Title: DNA polymerase kappa (POLK), Homo sapiens

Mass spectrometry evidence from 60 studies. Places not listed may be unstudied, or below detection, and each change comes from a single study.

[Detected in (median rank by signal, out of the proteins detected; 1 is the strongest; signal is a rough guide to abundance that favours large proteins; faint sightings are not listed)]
  pancreatic cancer cells; no. 1000 of 6300 (1 study)
  saliva; no. 540 of 1000 (1 study)
  RC-K8 cells; no. 3100 of 7800 (1 study)
  Merkel cell carcinoma xenograft tumor (Homo sapiens with Mus musculus); no. 4000 of 11000 (1 study)
  cancer cell lines; no. 3400 of 7300 (1 study)
  D283 Med cells; no. 4600 of 9600 (1 study)
  HMC3 cells; no. 4200 of 8200 (1 study)
  NALM-6 cells; no. 4300 of 8100 (1 study)
  MD55A3 cells; no. 4200 of 7700 (1 study)
  SEM cells; no. 4300 of 8100 (1 study)
  Jurkat cells; no. 4400 of 8400 (2 studies, 2700 to 6200)
  AsPC-1 cells; no. 4200 of 6700 (1 study)
  K562 cells; no. 4700 of 8200 (2 studies, 4400 to 4900)
  HFFF-TERT fibroblasts (Homo sapiens with human cytomegalovirus); no. 3900 of 5800 (1 study)
  K029A cells; no. 4300 of 6600 (1 study)
  OCI-Ly1 cells; no. 4700 of 7900 (1 study)
  HEK293T cells; no. 5000 of 8600 (4 studies, 88 to 6600)
  melanoma cells; no. 4700 of 7400 (1 study)
  HFFF-TERT fibroblasts (Homo sapiens with Human betaherpesvirus 5); no. 4300 of 6200 (1 study)
  SH-SY5Y cells; no. 5400 of 9400 (3 studies, 2300 to 6500)
  T-ALL cells; no. 5000 of 7500 (1 study)
  fibroblasts (Homo sapiens with Human betaherpesvirus 5); no. 4800 of 6900 (1 study)
  SNU-C5 cells (Homo sapiens with Escherichia coli); no. 5600 of 9100 (1 study)
  SNU-C5 cells; no. 5300 of 8000 (1 study)
  Flp-In T-REx 293 cells; no. 5500 of 8300 (1 study)
  NCI-H929 cells; no. 5800 of 8500 (1 study)
  A549 cells; no. 5900 of 8700 (2 studies, 5300 to 6500)
  HEK293 cells; no. 6400 of 9800 (2 studies, 5900 to 6900)
  HT-1080 cells; no. 6200 of 8900 (1 study)
  kidney tubular epithelial cells; no. 6400 of 9200 (1 study)
  MDA-MB-468 cells; no. 7000 of 11000 (1 study)
  SK-MEL-28 cells; no. 7100 of 11000 (1 study)
  1321N1 cells; no. 7300 of 11000 (1 study)

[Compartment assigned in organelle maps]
  nucleus; NCI-H1568 cells, NCI-H1975 cells, NCI-H2009 cells, NCI-H727 cells, Flp-In 293 cells

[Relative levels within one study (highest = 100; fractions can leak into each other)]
  CAL-51 cells 100, T47D cells 50, HCC1143 cells 45, MCF7 cells 44, down to HCC38 cells 35
  MDA-MB-231 cells 100, MDA-MB-453 cells 91, SUM185PE cells 73, BT-549 cells 70, down to HCC1937 cells 37

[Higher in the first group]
  primary B cells isolated from human peripheral blood and cultured | EBV infection (2 days) vs uninfected | 1.3× (n=3)
  primary B cells isolated from human peripheral blood and cultured | EBV infection (4 days) vs uninfected | 1.5× (n=3)
  primary B cells isolated from human peripheral blood and cultured | EBV infection (7 days) vs uninfected | 1.4× (n=3)
  primary B cells isolated from human peripheral blood and cultured | EBV infection (14 days) vs uninfected | 1.4× (n=3)
  primary B cells isolated from human peripheral blood and cultured | EBV infection (28 days) vs uninfected | 1.5× (n=3)
  human HFFF-TERT fibroblasts | MG132 (from 2 h after infection) vs no MG132, in vaccinia virus infection at 12 h | 2.7× (n=3)
  human IMR90 lung fibroblasts | 8 uM Bortezomib (4 h) vs untreated, senescent cells | 2.3× (n=4)
  H9 human embryonic stem cells differentiating into induced neurons by NGN2 induction | day 2 vs day 0 of neuronal differentiation | 1.4× (n=2)
  H9 human embryonic stem cells differentiating into induced neurons by NGN2 induction | day 4 vs day 0 of neuronal differentiation | 1.7× (n=2)
  H9 human embryonic stem cells differentiating into induced neurons by NGN2 induction | day 6 vs day 0 of neuronal differentiation | 1.7× (n=2)
  H9 human embryonic stem cells differentiating into induced neurons by NGN2 induction | day 10 vs day 0 of neuronal differentiation | 1.4× (n=2)
  H9 human embryonic stem cells differentiating into induced neurons by NGN2 induction | day 12 vs day 0 of neuronal differentiation | 1.5× (n=2)
  human K029A melanoma cells | pitavastatin plus GGPP vs pitavastatin alone, in BRAF-inhibitor resistant cells | 1.3× (n=3)
  human UM-Chor1 chordoma cells expressing Cas9 | TBXT-inhibiting DARPin D4 vs control DARPin E3_5, both with IGFBP3 knockout | 1.6× (n=3)

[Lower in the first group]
  human A375 melanoma cells | gemcitabine (20 nM, 24 h) vs untreated | 2× (n=3)
  human A549-ACE2 cells | SARS-CoV-2 infection (24 h) vs uninfected | 1.6× (n=2)
  cultured human cells | covalent PIN1 inhibitor CL41 vs DMSO | 1.3× (n=2)
  human HCT-116 colon cancer cells | CB039 (24 h) vs DMSO | 1.5× (n=4)
  human HEK293 cells | BI03058451 (1 µM, 24 h) vs DMSO | 2.7× (n=3)
  human HEK293 cells | cycloheximide (100 µg/ml, 24 h) vs DMSO | 3.3× (n=3)
  human HEK293 cells | CC-885 (1 µM, 24 h) vs DMSO | 2.8× (n=3)
  proliferative early-passage human IMR90 lung fibroblasts | hydrogen peroxide (2 h, lysed 24 h later) vs untreated | quantified only in untreated (n=3)
  human K029A melanoma cells | chronic BRAF-inhibitor resistant vs parental, both DMSO-treated | 1.4× (n=3)
  human LNCaP cells | compound T (48 h) vs DMSO | 1.5× (n=3)
  human MCF7 breast cancer cells | long-term estrogen-deprived (LTED) vs parental, both serum-starved and unstimulated | quantified only in parental 0 min (n=3)
  human OCI-Ly18 diffuse large B cell lymphoma cells | EZH2 inhibitor vs DMSO | 1.7× (n=4)
  human PANC-1 pancreatic cancer cells | RMC-7977 (168 h) vs DMSO | 1.5× (n=3)
  human PaTu-8988T pancreatic cancer cells | 5 uM brequinar (24 h) vs DMSO | 1.4× (n=3)
  human ReNcell neural stem cells differentiated into neurons | day 18 vs day 0 of neuronal induction, 2D culture | 2× (n=2)
  human ReNcell neural stem cells differentiated into neurons | day 8 vs day 0 of neuronal induction, 3D culture | 2.1× (n=2)
  human ReNcell neural stem cells differentiated into neurons | day 18 vs day 0 of neuronal induction, 3D culture | 2.9× (n=2)
  in vitro differentiated human SGBS adipocytes | 10 µM TBBPA vs DMSO (8 days) | 2.8× (n=4)
  in vitro differentiated human SGBS adipocytes | 10 µM TBBPS vs DMSO (8 days) | 2.2× (n=4)
  in vitro differentiated human SGBS adipocytes | 10 µM TCBPA vs DMSO (8 days) | 3.1× (n=4)
  human SH-SY5Y neuroblastoma cells | differentiation for 10 days vs undifferentiated, wild type | 2.6× (n=3)
  human SW1222 colorectal cancer cells | hypoxia vs normoxia, both at pH 6.4 | 2.6× (n=3)
  human SW1222 colorectal cancer cells | acidic pH 6.4 vs pH 7.4, both in hypoxia | 2× (n=3)
  formalin-fixed paraffin-embedded testis biopsies from men with azoospermia | Sertoli cell only syndrome vs obstructive azoospermia with normal spermatogenesis | 4× (n=9)

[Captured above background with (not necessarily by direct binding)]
  streptavidin pull-downs of biotinylated proteins from human RKO cells expressing TurboID-TRIM52 vs streptavidin pull-downs of biotinylated proteins from human RKO cells expressing TurboID-EGFP | TurboID-TRIM52 pull-down vs TurboID-EGFP pull-down, both with epoxomicin | 7.6× (n=3)
  streptavidin pull-downs from human U2OS cell lines stably expressing TurboID constructs | TurboID-PML wild type vs TurboID alone | quantified only in PML WT (n=3)
  streptavidin pull-downs from human U2OS cell lines stably expressing TurboID constructs | TurboID-PML 3MAS mutant vs TurboID alone | quantified only in PML 3MAS (n=3)
  streptavidin pull-downs from human U2OS cell lines stably expressing TurboID constructs | TurboID-PML wild type vs TurboID alone, both with arsenic trioxide | quantified only in PML WT ATO (n=3)